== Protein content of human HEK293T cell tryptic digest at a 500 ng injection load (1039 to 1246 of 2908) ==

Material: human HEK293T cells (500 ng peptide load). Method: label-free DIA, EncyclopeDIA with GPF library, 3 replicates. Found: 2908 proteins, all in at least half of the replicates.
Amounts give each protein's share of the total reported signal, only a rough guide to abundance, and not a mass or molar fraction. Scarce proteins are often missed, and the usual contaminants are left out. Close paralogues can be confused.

Rank,Gene,Abundance (ppm)
1039,PIGT,160
1040,AAK1,160
1041,UBE2O,160
1042,RRP9,160
1043,NDUFB9,160
1044,NUP62,160
1045,TARBP2,160
1046,PFN2,160
1047,TES,160
1048,CRK,160
1049,DHCR24,160
1050,CLIC1,160
1051,ELP1,160
1052,CLPX,160
1053,NOL6,160
1054,MTCH2,160
1055,PRPSAP1,160
1056,PARN,160
1057,ABCC4,150
1058,HNRNPH2,150
1059,AARS2,150
1060,RMDN3,150
1061,MESD,150
1062,LARP4,150
1063,PPP2R2A,150
1064,HSPBP1,150
1065,LGALS1,150
1066,IMP3,150
1067,NAE1,150
1068,RPS4X,150
1069,KDM3B,150
1070,RPL32,150
1071,LACTB2,150
1072,GSR,150
1073,SCLY,150
1074,SLC25A4,150
1075,PSPC1,150
1076,ZPR1,150
1077,SCP2,150
1078,RAB3GAP2,150
1079,PML,150
1080,FAM50A,150
1081,GNB1,150
1082,DSP,150
1083,GTPBP1,150
1084,MMUT,150
1085,HMOX2,150
1086,PLPBP,150
1087,ARFIP1,150
1088,PAFAH1B1,150
1089,HELLS,150
1090,FLII,150
1091,HOOK1,150
1092,HLA-B,150
1093,CTBP1,150
1094,P4HA1,150
1095,RALY,150
1096,PPP1R7,150
1097,MRPL53,150
1098,MACROH2A1,150
1099,STT3A,150
1100,DNM1,150
1101,HDGF,150
1102,MCCC2,150
1103,ARID3B,140
1104,C9orf78,140
1105,TOE1,140
1106,TARS1,140
1107,DNAJC8,140
1108,FASTKD2,140
1109,PPP1CA,140
1110,ARL6,140
1111,SNX5,140
1112,STAT1,140
1113,PEX19,140
1114,YTHDC2,140
1115,PPA2,140
1116,RBM15,140
1117,SSB,140
1118,DHX57,140
1119,PPFIA1,140
1120,ARPC5,140
1121,LARP7,140
1122,RBM10,140
1123,GEMIN4,140
1124,PDCD4,140
1125,VIRMA,140
1126,NDUFB10,140
1127,DBR1,140
1128,AQR,140
1129,NACC1,140
1130,SYAP1,140
1131,SMARCA4,140
1132,FAHD2B,140
1133,DSG2,140
1134,LLGL1,140
1135,GSN,140
1136,STX7,140
1137,CNP,140
1138,MIA3,140
1139,MT-CO2,140
1140,IMPDH1,140
1141,AP2M1,140
1142,MEPCE,140
1143,BCL2L13,140
1144,SLC4A1AP,140
1145,CBX5,140
1146,DHPS,140
1147,RPA3,140
1148,POLE,140
1149,SUGP1,140
1150,CBX2,140
1151,SKIC3,140
1152,UNC45A,140
1153,CPSF7,140
1154,PREP,140
1155,LAS1L,140
1156,CSTF1,140
1157,CPSF4,140
1158,CRTAP,140
1159,LPCAT1,140
1160,TOR1AIP1,140
1161,GTF2F1,140
1162,TCF25,140
1163,U2SURP,140
1164,HDAC2,130
1165,FSD1,130
1166,TMEM205,130
1167,SRP54,130
1168,PEX14,130
1169,AAMDC,130
1170,ANK3,130
1171,TEX10,130
1172,SIN3A,130
1173,HIBCH,130
1174,XPOT,130
1175,AAAS,130
1176,CHD1L,130
1177,ESYT1,130
1178,TPP2,130
1179,NIT2,130
1180,PDLIM3,130
1181,ALYREF,130
1182,PEPD,130
1183,CRTC2,130
1184,G6PD,130
1185,EIF2B2,130
1186,THOC5,130
1187,SERPINB6,130
1188,RPS21,130
1189,SRPK2,130
1190,IDH1,130
1191,OGFR,130
1192,GRHPR,130
1193,LRRFIP1,130
1194,AMPD2,130
1195,SMARCD2,130
1196,ABCF2,130
1197,RABGGTA,130
1198,UBQLN1,130
1199,FKBP5,130
1200,NFXL1,130
1201,CHCHD3,130
1202,RIC8A,130
1203,SCAMP1,130
1204,NDUFAF4,130
1205,CDKN2AIP,130
1206,SF3A3,130
1207,TRAPPC1,130
1208,RCOR1,130
1209,YTHDF2,130
1210,ATP1B3,130
1211,PDIA3,130
1212,CUL5,130
1213,SHPK,130
1214,PPP2CB/PPP2CA,130
1215,PTPN23,130
1216,ARID1B,130
1217,VPS33B,120
1218,HECTD1,120
1219,CADM1,120
1220,NISCH,120
1221,C1QBP,120
1222,GINS3,120
1223,GBA1,120
1224,CIAO1,120
1225,SEPTIN6,120
1226,TFG,120
1227,DIAPH1,120
1228,GBF1,120
1229,RPS15A,120
1230,HK1,120
1231,TRMT10C,120
1232,OGFOD1,120
1233,LIMD1,120
1234,NUP98,120
1235,BAZ1A,120
1236,TBCD,120
1237,RPL17,120
1238,IPO8,120
1239,NUP107,120
1240,JUP,120
1241,CHAF1B,120
1242,WDR75,120
1243,PLIN2,120
1244,NIT1,120
1245,POLR2A,120
1246,DFFA,120